**MTM1 – myotubularin 1 in Sus scrofa**

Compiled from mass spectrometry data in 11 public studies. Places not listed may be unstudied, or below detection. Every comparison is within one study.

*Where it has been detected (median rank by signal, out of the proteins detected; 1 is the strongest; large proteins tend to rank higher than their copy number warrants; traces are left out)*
- ileal contents [rank 69 of 270 (1 study)]
- skeletal muscle [rank 1700 of 3000 (1 study)]
- ileum [rank 1900 of 3300 (1 study)]
- left ventricle [rank 2500 of 5000 (1 study)]
- right ventricle [rank 2600 of 5000 (1 study)]
- pituitary gland [rank 2900 of 6400 (1 study)]
- duodenum [rank 2200 of 3500 (1 study)]
- left atrium [rank 2900 of 5200 (1 study)]
- longissimus dorsi muscle [rank 2800 of 5100 (1 study)]
- liver [rank 3000 of 5600 (1 study)]
- right atrium [rank 2900 of 5200 (1 study)]
- lung [rank 2800 of 4600 (1 study)]
- caudate nucleus [rank 3200 of 5100 (1 study)]
- pancreatic ductal organoids [rank 4900 of 8300 (1 study)]
- lung [rank 4200 of 6100 (1 study)]

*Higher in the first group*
- 6 months vs 0 months old, large-body Lijiang pigs, in longissimus dorsi muscle of large-body Lijiang pigs: 2.5× (n=3)
- 6 months vs 0 months old, small-body Lijiang pigs, in longissimus dorsi muscle of small-body Lijiang pigs: 2.8× (n=3)